Title: TPM4 (Tropomyosin 4) in Oryctolagus cuniculus

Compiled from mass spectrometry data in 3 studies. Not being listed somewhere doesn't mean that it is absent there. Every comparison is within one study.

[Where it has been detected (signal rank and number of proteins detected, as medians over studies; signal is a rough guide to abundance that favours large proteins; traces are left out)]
heart left ventricle [no. 2500 of 4300 (1 study)]

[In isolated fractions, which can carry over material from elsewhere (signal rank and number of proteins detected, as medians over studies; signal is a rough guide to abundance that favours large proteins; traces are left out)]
brain, extracellular vesicles [no. 290 of 1600 (1 study)]

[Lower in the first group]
6 weeks after Schistosoma japonicum infection vs before infection — serum of New Zealand rabbits depleted of albumin and IgG — 3.4× (n=3, technical repeats)